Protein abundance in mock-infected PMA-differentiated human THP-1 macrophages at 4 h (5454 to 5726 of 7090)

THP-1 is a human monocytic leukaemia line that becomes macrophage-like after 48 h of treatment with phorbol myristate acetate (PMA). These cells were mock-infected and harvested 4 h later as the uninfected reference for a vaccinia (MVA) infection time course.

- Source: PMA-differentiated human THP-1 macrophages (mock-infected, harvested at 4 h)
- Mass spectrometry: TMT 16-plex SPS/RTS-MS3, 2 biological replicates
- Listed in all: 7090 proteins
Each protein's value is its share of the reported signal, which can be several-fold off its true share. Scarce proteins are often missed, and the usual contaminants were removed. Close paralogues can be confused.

| Rank | Gene | Name | Share (ppm) |
| --- | --- | --- | --- |
| 5454 | MGMT | Methylated-DNA--protein-cysteine methyltransferase | 28 |
| 5455 | TOMM40L | Mitochondrial import receptor subunit TOM40B | 28 |
| 5456 | DUS1L | tRNA-dihydrouridine(16/17) synthase [NAD(P)(+)]-like | 28 |
| 5457 | SNX32 | Sorting nexin-32 | 28 |
| 5458 | DHX34 | Probable ATP-dependent RNA helicase DHX34 | 28 |
| 5459 | CCL3L1 | C-C motif chemokine 3-like 1 | 28 |
| 5460 | NDC80 | Kinetochore protein NDC80 homolog | 28 |
| 5461 | NBR1 | Next to BRCA1 gene 1 protein | 28 |
| 5462 | EMC6 | ER membrane protein complex subunit 6 | 28 |
| 5463 | USF2 | Upstream stimulatory factor 2 | 28 |
| 5464 | RNF130 | E3 ubiquitin-protein ligase RNF130 | 28 |
| 5465 | CXCL8 | Interleukin-8 | 28 |
| 5466 | PYROXD1 | Pyridine nucleotide-disulfide oxidoreductase domain-containing protein 1 | 28 |
| 5467 | SLC38A10 | Solute carrier family 38 member 10 | 28 |
| 5468 | PTPRO | Receptor-type tyrosine-protein phosphatase O | 28 |
| 5469 | CHMP6 | Charged multivesicular body protein 6 | 28 |
| 5470 | CLK3 | Dual specificity protein kinase CLK3 | 28 |
| 5471 | IQSEC1 | IQ motif and SEC7 domain-containing protein 1 | 28 |
| 5472 | HDAC7 | Histone deacetylase 7 | 28 |
| 5473 | RPL22L1 | Ribosomal protein eL22-like | 28 |
| 5474 | C8orf33 | UPF0488 protein C8orf33 | 28 |
| 5475 | ETV3 | ETS translocation variant 3 | 28 |
| 5476 | MRPL41 | Large ribosomal subunit protein mL41 | 28 |
| 5477 | GSE1 | Genetic suppressor element 1 | 27 |
| 5478 | DNAJC21 | DnaJ homolog subfamily C member 21 | 27 |
| 5479 | ARHGAP6 | Rho GTPase-activating protein 6 | 27 |
| 5480 | CYBA | Cytochrome b-245 light chain | 27 |
| 5481 | KIAA1191 | Putative monooxygenase p33MONOX | 27 |
| 5482 | PAFAH1B2 | Platelet-activating factor acetylhydrolase IB subunit alpha2 | 27 |
| 5483 | GPR180 | Integral membrane protein GPR180 | 27 |
| 5484 | HTRA3 | Serine protease HTRA3 | 27 |
| 5485 | CD63 | CD63 antigen | 27 |
| 5486 | CARNMT1 | Carnosine N-methyltransferase | 27 |
| 5487 | TAF9B | Transcription initiation factor TFIID subunit 9B | 27 |
| 5488 | FCGR1A | High affinity immunoglobulin gamma Fc receptor I | 27 |
| 5489 | MME | Neprilysin | 27 |
| 5490 | CTIF | CBP80/20-dependent translation initiation factor | 27 |
| 5491 | DYNC2LI1 | Cytoplasmic dynein 2 light intermediate chain 1 | 27 |
| 5492 | AGMAT | Guanidino acid hydrolase, mitochondrial | 27 |
| 5493 | IPO8 | Importin-8 | 27 |
| 5494 | NHERF2 | Na(+)/H(+) exchange regulatory cofactor NHE-RF2 | 27 |
| 5495 | TLR6 | Toll-like receptor 6 | 27 |
| 5496 | FAAP100 | Fanconi anemia core complex-associated protein 100 | 27 |
| 5497 | LIG1 | DNA ligase 1 | 27 |
| 5498 | CTU2 | Cytoplasmic tRNA 2-thiolation protein 2 | 27 |
| 5499 | UNG | Uracil-DNA glycosylase | 27 |
| 5500 | TMEM205 | Transmembrane protein 205 | 27 |
| 5501 | SCAMP4 | Secretory carrier-associated membrane protein 4 | 27 |
| 5502 | PPARD | Peroxisome proliferator-activated receptor delta | 27 |
| 5503 | SMYD5 | Protein-lysine N-trimethyltransferase SMYD5 | 27 |
| 5504 | TPRG1L | Tumor protein p63-regulated gene 1-like protein | 27 |
| 5505 | SLC7A5 | Large neutral amino acids transporter small subunit 1 | 27 |
| 5506 | CHFR | E3 ubiquitin-protein ligase CHFR | 27 |
| 5507 | CHST15 | Carbohydrate sulfotransferase 15 | 27 |
| 5508 | IKBKE | Inhibitor of nuclear factor kappa-B kinase subunit epsilon | 27 |
| 5509 | UBL7 | Ubiquitin-like protein 7 | 27 |
| 5510 | COX6C | Cytochrome c oxidase subunit 6C | 27 |
| 5511 | MICOS10 | MICOS complex subunit MIC10 | 27 |
| 5512 | MNAT1 | CDK-activating kinase assembly factor MAT1 | 27 |
| 5513 | PTPMT1 | Phosphatidylglycerophosphatase and protein-tyrosine phosphatase 1 | 27 |
| 5514 | PON2 | Serum paraoxonase/arylesterase 2 | 27 |
| 5515 | ASB6 | Ankyrin repeat and SOCS box protein 6 | 27 |
| 5516 | SCAPER | S phase cyclin A-associated protein in the endoplasmic reticulum | 27 |
| 5517 | RTN2 | Reticulon-2 | 27 |
| 5518 | FZR1 | Fizzy-related protein homolog | 27 |
| 5519 | TGFBR1 | TGF-beta receptor type-1 | 27 |
| 5520 | EIF1AY | Eukaryotic translation initiation factor 1A, Y-chromosomal | 27 |
| 5521 | IL1RAP | Interleukin-1 receptor accessory protein | 27 |
| 5522 | ZCCHC9 | Zinc finger CCHC domain-containing protein 9 | 27 |
| 5523 | CASKIN2 | Caskin-2 | 27 |
| 5524 | VPS37C | Vacuolar protein sorting-associated protein 37C | 27 |
| 5525 | FUCA1 | Tissue alpha-L-fucosidase | 27 |
| 5526 | RPRD1A | Regulation of nuclear pre-mRNA domain-containing protein 1A | 27 |
| 5527 | RMDN2 | Regulator of microtubule dynamics protein 2 | 27 |
| 5528 | MRPS14 | Small ribosomal subunit protein uS14m | 27 |
| 5529 | DNAJC15 | DnaJ homolog subfamily C member 15 | 27 |
| 5530 | RBIS | Ribosomal biogenesis factor | 27 |
| 5531 | BORCS5 | BLOC-1-related complex subunit 5 | 27 |
| 5532 | WWP2 | NEDD4-like E3 ubiquitin-protein ligase WWP2 | 27 |
| 5533 | HERC6 | Probable E3 ubiquitin-protein ligase HERC6 | 27 |
| 5534 | TTL | Tubulin--tyrosine ligase | 27 |
| 5535 | XPNPEP3 | Xaa-Pro aminopeptidase 3 | 27 |
| 5536 | PPP2R5C | Serine/threonine-protein phosphatase 2A 56 kDa regulatory subunit gamma isoform | 27 |
| 5537 | MAP2K4 | Dual specificity mitogen-activated protein kinase kinase 4 | 27 |
| 5538 | PIEZO1 | Piezo-type mechanosensitive ion channel component 1 | 27 |
| 5539 | AAGAB | Alpha- and gamma-adaptin-binding protein p34 | 27 |
| 5540 | TMED8 | Protein TMED8 | 27 |
| 5541 | PNKD | Probable thioesterase PNKD | 27 |
| 5542 | DCUN1D4 | DCN1-like protein 4 | 26 |
| 5543 | DHRS4 | Dehydrogenase/reductase SDR family member 4 | 26 |
| 5544 | RAB43 | Ras-related protein Rab-43 | 26 |
| 5545 | TBC1D7 | TBC1 domain family member 7 | 26 |
| 5546 | YIPF5 | Protein YIPF5 | 26 |
| 5547 | ATP8B2 | Phospholipid-transporting ATPase ID | 26 |
| 5548 | GGACT | Gamma-glutamylaminecyclotransferase | 26 |
| 5549 | SLC7A6OS | Probable RNA polymerase II nuclear localization protein SLC7A6OS | 26 |
| 5550 | CEP97 | Centrosomal protein of 97 kDa | 26 |
| 5551 | ZBTB33 | Transcriptional regulator Kaiso | 26 |
| 5552 | C11orf98 | Uncharacterized protein C11orf98 | 26 |
| 5553 | IGF2BP3 | Insulin-like growth factor 2 mRNA-binding protein 3 | 26 |
| 5554 | ANAPC16 | Anaphase-promoting complex subunit 16 | 26 |
| 5555 | PRKD1 | Serine/threonine-protein kinase D1 | 26 |
| 5556 | PEX2 | Peroxisome biogenesis factor 2 | 26 |
| 5557 | DEPDC5 | GATOR1 complex protein DEPDC5 | 26 |
| 5558 | MED27 | Mediator of RNA polymerase II transcription subunit 27 | 26 |
| 5559 | METTL26 | Methyltransferase-like 26 | 26 |
| 5560 | EGR2 | E3 SUMO-protein ligase EGR2 | 26 |
| 5561 | DPY19L4 | Probable C-mannosyltransferase DPY19L4 | 26 |
| 5562 | INTS15 | Integrator complex subunit 15 | 26 |
| 5563 | SPIRE1 | Protein spire homolog 1 | 26 |
| 5564 | TMEM263 | Transmembrane protein 263 | 26 |
| 5565 | CASP9 | Caspase-9 | 26 |
| 5566 | VHL | von Hippel-Lindau disease tumor suppressor | 26 |
| 5567 | PDE6C | Cone cGMP-specific 3',5'-cyclic phosphodiesterase subunit alpha' | 26 |
| 5568 | UBE2L6 | Ubiquitin/ISG15-conjugating enzyme E2 L6 | 26 |
| 5569 | LLPH | Protein LLP homolog | 26 |
| 5570 | BUD13 | BUD13 homolog | 26 |
| 5571 | TAF1A | TATA box-binding protein-associated factor RNA polymerase I subunit A | 26 |
| 5572 | SCO1 | Protein SCO1 homolog, mitochondrial | 26 |
| 5573 | EOGT | EGF domain-specific O-linked N-acetylglucosamine transferase | 26 |
| 5574 | CSTF1 | Cleavage stimulation factor subunit 1 | 26 |
| 5575 | MLXIP | MLX-interacting protein | 26 |
| 5576 | EHD3 | EH domain-containing protein 3 | 26 |
| 5577 | RNF169 | E3 ubiquitin-protein ligase RNF169 | 26 |
| 5578 | CEP41 | Centrosomal protein of 41 kDa | 26 |
| 5579 | IL1A | Interleukin-1 alpha | 26 |
| 5580 | EPSTI1 | Epithelial-stromal interaction protein 1 | 26 |
| 5581 | ARL2BP | ADP-ribosylation factor-like protein 2-binding protein | 26 |
| 5582 | DISC1 | Disrupted in schizophrenia 1 protein | 26 |
| 5583 | SCAP | Sterol regulatory element-binding protein cleavage-activating protein | 26 |
| 5584 | RHBDF2 | Inactive rhomboid protein 2 | 26 |
| 5585 | EEF1AKMT2 | EEF1A lysine methyltransferase 2 | 26 |
| 5586 | GTF2H3 | General transcription factor IIH subunit 3 | 26 |
| 5587 | UFSP2 | Ufm1-specific protease 2 | 26 |
| 5588 | TXNL4B | Thioredoxin-like protein 4B | 26 |
| 5589 | TATDN3 | Deoxyribonuclease TATDN3 | 26 |
| 5590 | NELFCD | Negative elongation factor C/D | 26 |
| 5591 | CPEB4 | Cytoplasmic polyadenylation element-binding protein 4 | 26 |
| 5592 | USF1 | Upstream stimulatory factor 1 | 26 |
| 5593 | LLGL2 | LLGL scribble cell polarity complex component 2 | 26 |
| 5594 | PEX6 | Peroxisomal ATPase PEX6 | 26 |
| 5595 | STK11IP | Serine/threonine-protein kinase 11-interacting protein | 26 |
| 5596 | ERGIC1 | Endoplasmic reticulum-Golgi intermediate compartment protein 1 | 26 |
| 5597 | DNAL1 | Dynein axonemal light chain 1 | 26 |
| 5598 | ANKRD10 | Ankyrin repeat domain-containing protein 10 | 26 |
| 5599 | GNPDA2 | Glucosamine-6-phosphate deaminase 2 | 26 |
| 5600 | STX10 | Syntaxin-10 | 26 |
| 5601 | RAB44 | Ras-related protein Rab-44 | 26 |
| 5602 | TSEN54 | tRNA-splicing endonuclease subunit Sen54 | 25 |
| 5603 | IKZF1 | DNA-binding protein Ikaros | 25 |
| 5604 | PLCL2 | Inactive phospholipase C-like protein 2 | 25 |
| 5605 | JMJD6 | Bifunctional arginine demethylase and lysyl-hydroxylase JMJD6 | 25 |
| 5606 | DCAF5 | DDB1- and CUL4-associated factor 5 | 25 |
| 5607 | KCTD5 | BTB/POZ domain-containing protein KCTD5 | 25 |
| 5608 | CHM | Rab proteins geranylgeranyltransferase component A 1 | 25 |
| 5609 | COX20 | Cytochrome c oxidase assembly protein COX20, mitochondrial | 25 |
| 5610 | PDXP | Chronophin | 25 |
| 5611 | MSI2 | RNA-binding protein Musashi homolog 2 | 25 |
| 5612 | SESN1 | Sestrin-1 | 25 |
| 5613 | STX6 | Syntaxin-6 | 25 |
| 5614 | RRM2B | Ribonucleoside-diphosphate reductase subunit M2 B | 25 |
| 5615 | COQ6 | Ubiquinone biosynthesis monooxygenase COQ6, mitochondrial | 25 |
| 5616 | C4orf33 | UPF0462 protein C4orf33 | 25 |
| 5617 | STAG1 | Cohesin subunit SA-1 | 25 |
| 5618 | PPP1R37 | Protein phosphatase 1 regulatory subunit 37 | 25 |
| 5619 | LPGAT1 | Acyl-CoA:lysophosphatidylglycerol acyltransferase 1 | 25 |
| 5620 | RSBN1 | Lysine-specific demethylase 9 | 25 |
| 5621 | TRIO | Triple functional domain protein | 25 |
| 5622 | NFATC1 | Nuclear factor of activated T-cells, cytoplasmic 1 | 25 |
| 5623 | TRPS1 | Zinc finger transcription factor Trps1 | 25 |
| 5624 | WDTC1 | WD and tetratricopeptide repeats protein 1 | 25 |
| 5625 | GTF2H5 | General transcription factor IIH subunit 5 | 25 |
| 5626 | RAB23 | Ras-related protein Rab-23 | 25 |
| 5627 | MPV17 | Mitochondrial inner membrane protein Mpv17 | 25 |
| 5628 | PITPNC1 | Cytoplasmic phosphatidylinositol transfer protein 1 | 25 |
| 5629 | ZCCHC2 | Zinc finger CCHC domain-containing protein 2 | 25 |
| 5630 | CTCF | Transcriptional repressor CTCF | 25 |
| 5631 | SFMBT2 | Scm-like with four MBT domains protein 2 | 25 |
| 5632 | PDCD4 | Programmed cell death protein 4 | 25 |
| 5633 | TGOLN2 | Trans-Golgi network integral membrane protein 2 | 25 |
| 5634 | MVB12B | Multivesicular body subunit 12B | 25 |
| 5635 | DGKQ | Diacylglycerol kinase theta | 25 |
| 5636 | ZNF668 | Zinc finger protein 668 | 25 |
| 5637 | DHDDS | Dehydrodolichyl diphosphate synthase complex subunit DHDDS | 25 |
| 5638 | GNB1L | Guanine nucleotide-binding protein subunit beta-like protein 1 | 25 |
| 5639 | AGPAT4 | 1-acyl-sn-glycerol-3-phosphate acyltransferase delta | 25 |
| 5640 | TBC1D20 | TBC1 domain family member 20 | 25 |
| 5641 | SH3TC1 | SH3 domain and tetratricopeptide repeat-containing protein 1 | 25 |
| 5642 | MRPL55 | Large ribosomal subunit protein mL55 | 25 |
| 5643 | SIRT7 | NAD-dependent protein deacetylase sirtuin-7 | 25 |
| 5644 | TOGARAM1 | TOG array regulator of axonemal microtubules protein 1 | 25 |
| 5645 | CASP6 | Caspase-6 | 25 |
| 5646 | C19orf53 | Leydig cell tumor 10 kDa protein homolog | 25 |
| 5647 | ARNT | Aryl hydrocarbon receptor nuclear translocator | 25 |
| 5648 | LSM8 | U6 snRNA-associated Sm-like protein LSm8 | 25 |
| 5649 | PLEKHA3 | Pleckstrin homology domain-containing family A member 3 | 25 |
| 5650 | KLHDC4 | Kelch domain-containing protein 4 | 25 |
| 5651 | SPICE1 | Spindle and centriole-associated protein 1 | 25 |
| 5652 | VKORC1 | Vitamin K epoxide reductase complex subunit 1 | 25 |
| 5653 | SOS2 | Son of sevenless homolog 2 | 25 |
| 5654 | DENND1A | DENN domain-containing protein 1A | 25 |
| 5655 | MAP2K6 | Dual specificity mitogen-activated protein kinase kinase 6 | 25 |
| 5656 | LRRC14 | Leucine-rich repeat-containing protein 14 | 24 |
| 5657 | COPRS | Coordinator of PRMT5 and differentiation stimulator | 24 |
| 5658 | RC3H1 | Roquin-1 | 24 |
| 5659 | TJP2 | Tight junction protein 2 | 24 |
| 5660 | DENND5B | DENN domain-containing protein 5B | 24 |
| 5661 | CEPT1 | Choline/ethanolaminephosphotransferase 1 | 24 |
| 5662 | CRACR2A | EF-hand calcium-binding domain-containing protein 4B | 24 |
| 5663 | TRAF7 | E3 ubiquitin-protein ligase TRAF7 | 24 |
| 5664 | ASXL2 | Putative Polycomb group protein ASXL2 | 24 |
| 5665 | ELP2 | Elongator complex protein 2 | 24 |
| 5666 | SPI1 | Transcription factor PU.1 | 24 |
| 5667 | HSD17B7 | 3-keto-steroid reductase/17-beta-hydroxysteroid dehydrogenase 7 | 24 |
| 5668 | ZDHHC6 | Palmitoyltransferase ZDHHC6 | 24 |
| 5669 | DTX2 | Probable E3 ubiquitin-protein ligase DTX2 | 24 |
| 5670 | UQCC3 | Ubiquinol-cytochrome-c reductase complex assembly factor 3 | 24 |
| 5671 | NDUFAF3 | NADH dehydrogenase [ubiquinone] 1 alpha subcomplex assembly factor 3 | 24 |
| 5672 | IFT140 | Intraflagellar transport protein 140 homolog | 24 |
| 5673 | GNPNAT1 | Glucosamine 6-phosphate N-acetyltransferase | 24 |
| 5674 | CCDC97 | Coiled-coil domain-containing protein 97 | 24 |
| 5675 | CUSTOS | Protein CUSTOS | 24 |
| 5676 | PTPN9 | Tyrosine-protein phosphatase non-receptor type 9 | 24 |
| 5677 | NUDT16 | U8 snoRNA-decapping enzyme | 24 |
| 5678 | NRP2 | Neuropilin-2 | 24 |
| 5679 | ATP8B1 | Phospholipid-transporting ATPase IC | 24 |
| 5680 | MADD | MAP kinase-activating death domain protein | 24 |
| 5681 | FMR1 | Fragile X messenger ribonucleoprotein 1 | 24 |
| 5682 | APTX | Aprataxin | 24 |
| 5683 | GOLGA8O | Golgin subfamily A member 8O | 24 |
| 5684 | SLC16A1 | Monocarboxylate transporter 1 | 24 |
| 5685 | PTAR1 | Protein prenyltransferase alpha subunit repeat-containing protein 1 | 24 |
| 5686 | PRKAG2 | 5'-AMP-activated protein kinase subunit gamma-2 | 24 |
| 5687 | UBAC2 | Ubiquitin-associated domain-containing protein 2 | 24 |
| 5688 | REEP4 | Receptor expression-enhancing protein 4 | 24 |
| 5689 | AP1S1 | AP-1 complex subunit sigma-1A | 24 |
| 5690 | NLE1 | Notchless protein homolog 1 | 24 |
| 5691 | ANKRD46 | Ankyrin repeat domain-containing protein 46 | 24 |
| 5692 | TBC1D14 | TBC1 domain family member 14 | 24 |
| 5693 | KLHL28 | Kelch-like protein 28 | 24 |
| 5694 | SYVN1 | E3 ubiquitin-protein ligase synoviolin | 24 |
| 5695 | GORAB | RAB6-interacting golgin | 24 |
| 5696 | NBEAL1 | Neurobeachin-like protein 1 | 24 |
| 5697 | RRN3 | RNA polymerase I-specific transcription initiation factor RRN3 | 24 |
| 5698 | TFEB | Transcription factor EB | 24 |
| 5699 | HEMK2 | Methyltransferase HEMK2 | 24 |
| 5700 | HERC3 | Probable E3 ubiquitin-protein ligase HERC3 | 24 |
| 5701 | TGFB3 | Transforming growth factor beta-3 proprotein | 24 |
| 5702 | MTRFR | Mitochondrial translation release factor in rescue | 24 |
| 5703 | ICAM5 | Intercellular adhesion molecule 5 | 24 |
| 5704 | WDR18 | WD repeat-containing protein 18 | 24 |
| 5705 | TUBGCP4 | Gamma-tubulin complex component 4 | 24 |
| 5706 | RFX2 | DNA-binding protein RFX2 | 24 |
| 5707 | RYBP | RING1 and YY1-binding protein | 24 |
| 5708 | EMC2 | ER membrane protein complex subunit 2 | 24 |
| 5709 | CLNS1A | Methylosome subunit pICln | 24 |
| 5710 | RNF11 | RING finger protein 11 | 24 |
| 5711 | PIGO | GPI ethanolamine phosphate transferase 3, catalytic subunit | 24 |
| 5712 | HMGXB3 | HMG domain-containing protein 3 | 24 |
| 5713 | CCN2 | CCN family member 2 | 23 |
| 5714 | MTG1 | Mitochondrial ribosome-associated GTPase 1 | 23 |
| 5715 | SERINC1 | Serine incorporator 1 | 23 |
| 5716 | NFAT5 | Nuclear factor of activated T-cells 5 | 23 |
| 5717 | MILR1 | Allergin-1 | 23 |
| 5718 | EXOSC9 | Exosome complex component RRP45 | 23 |
| 5719 | NAF1 | H/ACA ribonucleoprotein complex non-core subunit NAF1 | 23 |
| 5720 | CES2 | Cocaine esterase | 23 |
| 5721 | AGRN | Agrin | 23 |
| 5722 | SMTN | Smoothelin | 23 |
| 5723 | LANCL3 | LanC-like protein 3 | 23 |
| 5724 | TWSG1 | Twisted gastrulation protein homolog 1 | 23 |
| 5725 | ADAMTS15 | A disintegrin and metalloproteinase with thrombospondin motifs 15 | 23 |
| 5726 | ARL5B | ADP-ribosylation factor-like protein 5B | 23 |